Title: CAR 4:0(3Me)

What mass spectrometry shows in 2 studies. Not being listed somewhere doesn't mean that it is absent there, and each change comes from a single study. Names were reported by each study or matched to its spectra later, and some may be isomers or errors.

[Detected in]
- skeletal muscle (Mus musculus)	1 study
- soleus muscle (Mus musculus)	1 study
- anterior cortex (Mus musculus)	1 study

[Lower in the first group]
- soleus muscle of male mice aged 45-50 days after overnight fasting; Ndufs4 knockout vs wild type: 2× (n=18)